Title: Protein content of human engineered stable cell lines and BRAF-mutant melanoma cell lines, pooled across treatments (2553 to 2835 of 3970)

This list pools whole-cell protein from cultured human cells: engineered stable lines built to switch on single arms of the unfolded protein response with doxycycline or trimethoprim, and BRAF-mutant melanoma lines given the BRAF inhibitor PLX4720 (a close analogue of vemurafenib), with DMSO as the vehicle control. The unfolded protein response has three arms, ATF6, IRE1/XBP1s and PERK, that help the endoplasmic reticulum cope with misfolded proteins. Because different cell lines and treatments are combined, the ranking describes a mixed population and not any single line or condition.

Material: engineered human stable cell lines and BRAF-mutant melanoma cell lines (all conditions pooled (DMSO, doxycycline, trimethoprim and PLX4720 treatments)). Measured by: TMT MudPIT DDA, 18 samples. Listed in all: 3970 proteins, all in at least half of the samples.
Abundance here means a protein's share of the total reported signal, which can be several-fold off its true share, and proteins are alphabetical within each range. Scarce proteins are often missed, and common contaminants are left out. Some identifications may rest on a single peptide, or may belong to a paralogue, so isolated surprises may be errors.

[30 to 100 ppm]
* Acetoacetyl-CoA synthetase (AACS) [Q86V21]
* ATP-binding cassette sub-family D member 3 (ABCD3) [P28288]
* Palmitoyl-protein thioesterase ABHD10, mitochondrial (ABHD10) [Q9NUJ1]
* Cytoplasmic aconitate hydratase (ACO1) [P21399]
* Acyl-coenzyme A thioesterase 13 (ACOT13) [Q9NPJ3]
* Acylphosphatase-1 (ACYP1) [P07311]
* 1-acyl-sn-glycerol-3-phosphate acyltransferase epsilon (AGPAT5) [Q9NUQ2]
* Protein ELYS (AHCTF1) [Q8WYP5]
* CD166 antigen (ALCAM) [Q13740]
* Fructose-bisphosphate aldolase C (ALDOC) [P09972]
* Anaphase-promoting complex subunit 4 (ANAPC4) [Q9UJX5]
* Ankyrin repeat and MYND domain-containing protein 2 (ANKMY2) [Q8IV38]
* AP-1 complex subunit mu-1 (AP1M1) [Q9BXS5]
* AP-3 complex subunit mu-1 (AP3M1) [Q9Y2T2]
* Serine/threonine-protein kinase A-Raf (ARAF) [P10398]
* Rho GTPase-activating protein 17 (ARHGAP17) [Q68EM7]
* AT-rich interactive domain-containing protein 1B (ARID1B) [Q8NFD5]
* ADP-ribosylation factor-like protein 1 (ARL1) [P40616]
* Armadillo repeat-containing protein 1 (ARMC1) [Q9NVT9]
* Actin-related protein 2/3 complex subunit 1A (ARPC1A) [Q92747]
* Actin-related protein 2/3 complex subunit 3 (ARPC3) [O15145]
* Autophagy protein 5 (ATG5) [Q9H1Y0]
* Plasma membrane calcium-transporting ATPase 4 (ATP2B4) [P23634]
* All-trans retinoic acid-induced differentiation factor (ATRAID) [Q6UW56]
* BRISC and BRCA1-A complex member 2 (BABAM2) [Q9NXR7]
* HMG box transcription factor BBX (BBX) [Q8WY36]
* Pre-mRNA-splicing factor SPF27 (BCAS2) [O75934]
* 2-oxoisovalerate dehydrogenase subunit alpha, mitochondrial (BCKDHA) [P12694]
* Bcl-2-like protein 13 (BCL2L13) [Q9BXK5]
* B-cell CLL/lymphoma 7 protein family member B (BCL7B) [Q9BQE9]
* BCL-6 corepressor (BCOR) [Q6W2J9]
* BET1 homolog (BET1) [O15155]
* Biogenesis of lysosome-related organelles complex 1 subunit 2 (BLOC1S2) [Q6QNY1]
* Biorientation of chromosomes in cell division protein 1 (BOD1) [Q96IK1]
* Nucleosome-remodeling factor subunit BPTF (BPTF) [Q12830]
* BRI3-binding protein (BRI3BP) [Q8WY22]
* Mitotic checkpoint serine/threonine-protein kinase BUB1 (BUB1) [O43683]
* Nuclear nucleic acid-binding protein C1D (C1D) [Q13901]
* Uncharacterized protein C1orf122 (C1orf122) [Q6ZSJ8]
* Uncharacterized protein C1orf198 (C1orf198) [Q9H425]
* Adenylyl cyclase-associated protein 2 (CAP2) [P40123]
* Calcium-regulated heat-stable protein 1 (CARHSP1) [Q9Y2V2]
* Cystathionine beta-synthase (CBS) [P35520]
* Coiled-coil and C2 domain-containing protein 1B (CC2D1B) [Q5T0F9]
* Thyroid transcription factor 1-associated protein 26 (CCDC59) [Q9P031]
* Leukocyte surface antigen CD47 (CD47) [Q08722]
* Centromere protein H (CENPH) [Q9H3R5]
* Centromere protein V (CENPV) [Q7Z7K6]
* Centrosomal protein of 164 kDa (CEP164) [Q9UPV0]
* Centrin-2 (CETN2) [P41208]
* Cilia- and flagella-associated protein 36 (CFAP36) [Q96G28]
* Chromodomain-helicase-DNA-binding protein 1-like (CHD1L) [Q86WJ1]
* Serine/threonine-protein kinase Chk2 (CHEK2) [O96017]
* Calmegin (CLGN) [O14967]
* Chloride intracellular channel protein 5 (CLIC5) [Q9NZA1]
* CCR4-NOT transcription complex subunit 4 (CNOT4) [O95628]
* Conserved oligomeric Golgi complex subunit 5 (COG5) [Q9UP83]
* Conserved oligomeric Golgi complex subunit 7 (COG7) [P83436]
* COP9 signalosome complex subunit 2 (COPS2) [P61201]
* COP9 signalosome complex subunit 7a (COPS7A) [Q9UBW8]
* Atypical kinase COQ8A, mitochondrial (COQ8A) [Q8NI60]
* Copine-1 (CPNE1) [Q99829]
* Casein kinase I isoform epsilon (CSNK1E) [P49674]
* Casein kinase II subunit alpha' (CSNK2A2) [P19784]
* RNA polymerase II subunit A C-terminal domain phosphatase (CTDP1) [Q9Y5B0]
* CTP synthase 2 (CTPS2) [Q9NRF8]
* Dipeptidyl peptidase 1 (CTSC) [P53634]
* Homeobox protein cut-like 1 (CUX1) [P39880]
* CXXC-type zinc finger protein 1 (CXXC1) [Q9P0U4]
* L-xylulose reductase (DCXR) [Q7Z4W1]
* Pre-mRNA-splicing factor ATP-dependent RNA helicase PRP16 (DHX38) [Q92620]
* Dystrophin (DMD) [P11532]
* DnaJ homolog subfamily C member 10 (DNAJC10) [Q8IXB1]
* Mitochondrial import inner membrane translocase subunit TIM14 (DNAJC19) [Q96DA6]
* Zinc finger protein ubi-d4 (DPF2) [Q92785]
* Dolichol-phosphate mannosyltransferase subunit 3 (DPM3) [Q9P2X0]
* Dystrobrevin beta (DTNB) [O60941]
* Ephrin-A5 (EFNA5) [P52803]
* Etoposide-induced protein 2.4 homolog (EI24) [O14681]
* Eukaryotic translation initiation factor 6 (EIF6) [P56537]
* ER membrane protein complex subunit 2 (EMC2) [Q15006]
* ER membrane protein complex subunit 4 (EMC4) [Q5J8M3]
* ER membrane protein complex subunit 6 (EMC6) [Q9BV81]
* Gamma-enolase (ENO2) [P09104]
* Endoplasmic reticulum metallopeptidase 1 (ERMP1) [Q7Z2K6]
* Endoplasmic reticulum resident protein 44 (ERP44) [Q9BS26]
* Splicing factor ESS-2 homolog (ESS2) [Q96DF8]
* Exocyst complex component 1 (EXOC1) [Q9NV70]
* Exocyst complex component 6 (EXOC6) [Q8TAG9]
* Exosome complex component RRP40 (EXOSC3) [Q9NQT5]
* Acyl-CoA 6-desaturase (FADS2) [O95864]
* Protein FAM184A (FAM184A) [Q8NB25]
* Protein FAM76B (FAM76B) [Q5HYJ3]
* FAST kinase domain-containing protein 5, mitochondrial (FASTKD5) [Q7L8L6]
* FAD-dependent oxidoreductase domain-containing protein 1 (FOXRED1) [Q96CU9]
* 40S small subunit processome assembly factor 1 (FSAF1) [Q8NDD1]
* Alpha-ketoglutarate-dependent dioxygenase FTO (FTO) [Q9C0B1]
* N-acetylgalactosaminyltransferase 7 (GALNT7) [Q86SF2]
* H/ACA ribonucleoprotein complex subunit 1 (GAR1) [Q9NY12]
* Glutamyl-tRNA(Gln) amidotransferase subunit B, mitochondrial (GATB) [O75879]
* ADP-ribosylation factor-binding protein GGA1 (GGA1) [Q9UJY5]
* Gamma-glutamyl hydrolase (GGH) [Q92820]
* DNA replication complex GINS protein PSF3 (GINS3) [Q9BRX5]
* Glomulin (GLMN) [Q92990]
* Guanine nucleotide-binding protein subunit alpha-13 (GNA13) [Q14344]
* Guanine nucleotide-binding protein G(I)/G(S)/G(O) subunit gamma-5 (GNG5) [P63218]
* Guanine nucleotide-binding protein-like 1 (GNL1) [P36915]
* Golgi integral membrane protein 4 (GOLIM4) [O00461]
* Golgi phosphoprotein 3-like (GOLPH3L) [Q9H4A5]
* EKC/KEOPS complex subunit GON7 (GON7) [Q9BXV9]
* Golgi reassembly-stacking protein 2 (GORASP2) [Q9H8Y8]
* Golgi SNAP receptor complex member 1 (GOSR1) [O95249]
* G patch domain-containing protein 11 (GPATCH11) [Q8N954]
* Glycogen synthase kinase-3 beta (GSK3B) [P49841]
* HAUS augmin-like complex subunit 8 (HAUS8) [Q9BT25]
* HEAT repeat-containing protein 1 (HEATR1) [Q9H583]
* E3 ubiquitin-protein ligase HERC2 (HERC2) [O95714]
* Huntingtin-interacting protein 1 (HIP1) [O00291]
* Hydroxymethylglutaryl-CoA lyase, mitochondrial (HMGCL) [P35914]
* Homologous recombination OB-fold protein (HROB) [Q8N3J3]
* Heparan sulfate 2-O-sulfotransferase 1 (HS2ST1) [Q7LGA3]
* Heat shock 70 kDa protein 1-like (HSPA1L) [P34931]
* Heat shock protein beta-1 (HSPB1) [P04792]
* Interferon-related developmental regulator 1 (IFRD1) [O00458]
* Inositol polyphosphate 1-phosphatase (INPP1) [P49441]
* Iron-sulfur cluster assembly 2 homolog, mitochondrial (ISCA2) [Q86U28]
* Pre-mRNA-splicing factor ISY1 homolog (ISY1) [Q9ULR0]
* Isovaleryl-CoA dehydrogenase, mitochondrial (IVD) [P26440]
* Kinesin-like protein KIF22 (KIF22) [Q14807]
* Kelch domain-containing protein 4 (KLHDC4) [Q8TBB5]
* Importin subunit alpha-4 (KPNA3) [O00505]
* GTPase KRas (KRAS) [P01116]
* Trans-3-hydroxy-L-proline dehydratase (L3HYPDH) [Q96EM0]
* Laminin subunit gamma-1 (LAMC1) [P11047]
* Lysosome-associated membrane glycoprotein 2 (LAMP2) [P13473]
* Ragulator complex protein LAMTOR1 (LAMTOR1) [Q6IAA8]
* DNA ligase 1 (LIG1) [P18858]
* Lethal(2) giant larvae protein homolog 1 (LLGL1) [Q15334]
* U6 snRNA-associated Sm-like protein LSm1 (LSM1) [O15116]
* U6 snRNA-associated Sm-like protein LSm4 (LSM4) [Q9Y4Z0]
* Acyl-protein thioesterase 1 (LYPLA1) [O75608]
* Protein mago nashi homolog (MAGOH) [P61326]
* Microtubule-associated protein 1 light chain 3 alpha (MAP1LC3A) [Q9H492]
* Mitogen-activated protein kinase kinase kinase kinase 4 (MAP4K4) [O95819]
* MAP7 domain-containing protein 3 (MAP7D3) [Q8IWC1]
* Mitogen-activated protein kinase 8 (MAPK8) [P45983]
* Microtubule-associated protein RP/EB family member 3 (MAPRE3) [Q9UPY8]
* Mediator of RNA polymerase II transcription subunit 14 (MED14) [O60244]
* Mitofusin-1 (MFN1) [Q8IWA4]
* Protein MGARP (MGARP) [Q8TDB4]
* Glutathione S-transferase 3, mitochondrial (MGST3) [O14880]
* Mitochondrial intermediate peptidase (MIPEP) [Q99797]
* Protein MIX23 (MIX23) [Q4VC31]
* DNA mismatch repair protein Mlh1 (MLH1) [P40692]
* Motile sperm domain-containing protein 2 (MOSPD2) [Q8NHP6]
* DNA-3-methyladenine glycosylase (MPG) [P29372]
* Large ribosomal subunit protein uL10m (MRPL10) [Q7Z7H8]
* Large ribosomal subunit protein uL13m (MRPL13) [Q9BYD1]
* Large ribosomal subunit protein uL23m (MRPL23) [Q16540]
* Large ribosomal subunit protein mL43 (MRPL43) [Q8N983]
* Small ribosomal subunit protein uS11m (MRPS11) [P82912]
* Small ribosomal subunit protein uS15m (MRPS15) [P82914]
* Small ribosomal subunit protein uS2m (MRPS2) [Q9Y399]
* Small ribosomal subunit protein mS25 (MRPS25) [P82663]
* 5-formyltetrahydrofolate cyclo-ligase (MTHFS) [P49914]
* c-Myc-binding protein (MYCBP) [Q99417]
* Unconventional myosin-IXb (MYO9B) [Q13459]
* Mitotic-spindle organizing protein 2B (MZT2B) [Q6NZ67]
* SOSS complex subunit B1 (NABP2) [Q9BQ15]
* Nucleus accumbens-associated protein 1 (NACC1) [Q96RE7]
* Neuron navigator 1 (NAV1) [Q8NEY1]
* Condensin-2 complex subunit D3 (NCAPD3) [P42695]
* Condensin-2 complex subunit G2 (NCAPG2) [Q86XI2]
* NADH dehydrogenase [ubiquinone] 1 beta subcomplex subunit 5, mitochondrial (NDUFB5) [O43674]
* NADH dehydrogenase [ubiquinone] flavoprotein 3, mitochondrial (NDUFV3) [P56181]
* NFATC2-interacting protein (NFATC2IP) [Q8NCF5]
* 60S ribosomal export protein NMD3 (NMD3) [Q96D46]
* Nucleolar protein 11 (NOL11) [Q9H8H0]
* Nucleolar protein 12 (NOL12) [Q9UGY1]
* Polynucleotide 5'-hydroxyl-kinase NOL9 (NOL9) [Q5SY16]
* NPC intracellular cholesterol transporter 2 (NPC2) [P61916]
* Non-structural maintenance of chromosomes element 3 homolog (NSMCE3) [Q96MG7]
* Cytosolic 5'-nucleotidase 3A (NT5C3A) [Q9H0P0]
* Acyl-coenzyme A diphosphatase NUDT19 (NUDT19) [A8MXV4]
* Cleavage and polyadenylation specificity factor subunit 5 (NUDT21) [O43809]
* Occludin (OCLN) [Q16625]
* Origin recognition complex subunit 4 (ORC4) [O43929]
* Oxysterol-binding protein-related protein 3 (OSBPL3) [Q9H4L5]
* Oxysterol-binding protein-related protein 9 (OSBPL9) [Q96SU4]
* Prolyl 3-hydroxylase 3 (P3H3) [Q8IVL6]
* Prolyl 4-hydroxylase subunit alpha-2 (P4HA2) [O15460]
* [Pyruvate dehydrogenase (acetyl-transferring)] kinase isozyme 3, mitochondrial (PDK3) [Q15120]
* Protein pelota homolog (PELO) [Q9BRX2]
* Profilin-2 (PFN2) [P35080]
* Piezo-type mechanosensitive ion channel component 2 (PIEZO2) [Q9H5I5]
* Xaa-Arg dipeptidase (PM20D2) [Q8IYS1]
* Probable thioesterase PNKD (PNKD) [Q8N490]
* Protein O-glucosyltransferase 1 (POGLUT1) [Q8NBL1]
* Pogo transposable element with ZNF domain (POGZ) [Q7Z3K3]
* DNA polymerase epsilon catalytic subunit A (POLE) [Q07864]
* DNA-directed RNA polymerase II subunit RPB1 (POLR2A) [P24928]
* DNA-directed RNA polymerase II subunit RPB7 (POLR2G) [P62487]
* DNA-directed RNA polymerase III subunit RPC10 (POLR3K) [Q9Y2Y1]
* Protein phosphatase 1 regulatory subunit 14B (PPP1R14B) [Q96C90]
* Neurabin-2 (PPP1R9B) [Q96SB3]
* Protein regulator of cytokinesis 1 (PRC1) [O43663]
* Lysosomal Pro-X carboxypeptidase (PRCP) [P42785]
* 5'-AMP-activated protein kinase catalytic subunit alpha-1 (PRKAA1) [Q13131]
* Protein kinase C delta type (PRKCD) [Q05655]
* Protein arginine N-methyltransferase 3 (PRMT3) [O60678]
* Pre-mRNA-processing factor 39 (PRPF39) [Q86UA1]
* Ribose-phosphate pyrophosphokinase 2 (PRPS2) [P11908]
* Peptidyl-tRNA hydrolase 2, mitochondrial (PTRH2) [Q9Y3E5]
* Pumilio homolog 2 (PUM2) [Q8TB72]
* Periodic tryptophan protein 2 homolog (PWP2) [Q15269]
* Glutamyl-tRNA(Gln) amidotransferase subunit A, mitochondrial (QRSL1) [Q9H0R6]
* Ras-related protein Rab-24 (RAB24) [Q969Q5]
* Rab3 GTPase-activating protein catalytic subunit (RAB3GAP1) [Q15042]
* Ras-related protein Rab-9A (RAB9A) [P51151]
* Guanine nucleotide exchange factor MSS4 (RABIF) [P47224]
* Rab-like protein 3 (RABL3) [Q5HYI8]
* Ras-related C3 botulinum toxin substrate 3 (RAC3) [P60763]
* E3 ubiquitin-protein ligase RAD18 (RAD18) [Q9NS91]
* Ras-related protein Ral-B (RALB) [P11234]
* Retinoblastoma-binding protein 5 (RBBP5) [Q15291]
* RNA-binding protein 42 (RBM42) [Q9BTD8]
* Chaperone Ric-8A (RIC8A) [Q9NPQ8]
* Serine/threonine-protein kinase RIO2 (RIOK2) [Q9BVS4]
* Ribose-5-phosphate isomerase (RPIA) [P49247]
* Ribosomal protein S6 kinase alpha-3 (RPS6KA3) [P51812]
* Ribosomal RNA-processing protein 7 homolog A (RRP7A) [Q9Y3A4]
* Protein S100-A11 (S100A11) [P31949]
* Vesicle transport protein SFT2C (SFT2D3) [Q587I9]
* Small glutamine-rich tetratricopeptide repeat-containing protein beta (SGTB) [Q96EQ0]
* Superkiller complex protein 2 (SKIC2) [Q15477]
* Choline transporter-like protein 1 (SLC44A1) [Q8WWI5]
* Mothers against decapentaplegic homolog 5 (SMAD5) [Q99717]
* Nonsense-mediated mRNA decay factor SMG9 (SMG9) [Q9H0W8]
* Synaptosomal-associated protein 23 (SNAP23) [O00161]
* U4/U6.U5 small nuclear ribonucleoprotein 27 kDa protein (SNRNP27) [Q8WVK2]
* Small nuclear ribonucleoprotein Sm D1 (SNRPD1) [P62314]
* Sorting nexin-3 (SNX3) [O60493]
* Son of sevenless homolog 1 (SOS1) [Q07889]
* Sepiapterin reductase (SPR) [P35270]
* S1 RNA-binding domain-containing protein 1 (SRBD1) [Q8N5C6]
* FACT complex subunit SSRP1 (SSRP1) [Q08945]
* RNA polymerase II subunit A C-terminal domain phosphatase SSU72 (SSU72) [Q9NP77]
* Cohesin subunit SA-2 (STAG2) [Q8N3U4]
* Signal transducer and activator of transcription 1-alpha/beta (STAT1) [P42224]
* Serine/threonine-protein kinase 4 (STK4) [Q13043]
* Syntaxin-binding protein 1 (STXBP1) [P61764]
* Sin3 histone deacetylase corepressor complex component SDS3 (SUDS3) [Q9H7L9]
* Supervillin (SVIL) [O95425]
* TBC1 domain family member 15 (TBC1D15) [Q8TC07]
* Transducin beta-like protein 2 (TBL2) [Q9Y4P3]
* Very-long-chain enoyl-CoA reductase (TECR) [Q9NZ01]
* Thymocyte nuclear protein 1 (THYN1) [Q9P016]
* Mitochondrial import inner membrane translocase subunit Tim17-B (TIMM17B) [O60830]
* Complex I assembly factor TIMMDC1, mitochondrial (TIMMDC1) [Q9NPL8]
* Tight junction protein 1 (TJP1) [Q07157]
* Transmembrane emp24 domain-containing protein 5 (TMED5) [Q9Y3A6]
* Transmembrane protein 209 (TMEM209) [Q96SK2]
* DNA topoisomerase 2-binding protein 1 (TOPBP1) [Q92547]
* Cellular tumor antigen p53 (TP53) [P04637]
* Tripeptidyl-peptidase 1 (TPP1) [O14773]
* Trafficking protein particle complex subunit 5 (TRAPPC5) [Q8IUR0]
* tRNA (adenine(58)-N(1))-methyltransferase catalytic subunit TRMT61A (TRMT61A) [Q96FX7]
* Tetratricopeptide repeat protein 19, mitochondrial (TTC19) [Q6DKK2]
* Twisted gastrulation protein homolog 1 (TWSG1) [Q9GZX9]
* Thioredoxin, mitochondrial (TXN2) [Q99757]
* Ubiquitin-protein ligase E3A (UBE3A) [Q05086]
* Ubiquilin-4 (UBQLN4) [Q9NRR5]
* UBX domain-containing protein 7 (UBXN7) [O94888]
* Cytochrome b-c1 complex subunit 9 (UQCR10) [Q9UDW1]
* Utrophin (UTRN) [P46939]
* Vacuolar protein sorting-associated protein 51 homolog (VPS51) [Q9UID3]
* WD repeat-containing protein 81 (WDR81) [Q562E7]
* 5'-3' exoribonuclease 1 (XRN1) [Q8IZH2]
* Tyrosine-protein kinase Yes (YES1) [P07947]
* Zinc finger CCCH domain-containing protein 4 (ZC3H4) [Q9UPT8]
* Zinc finger CCCH-type with G patch domain-containing protein (ZGPAT) [Q8N5A5]
* Zinc finger protein 346 (ZNF346) [Q9UL40]
* Zinc finger HIT domain-containing protein 2 (ZNHIT2) [Q9UHR6]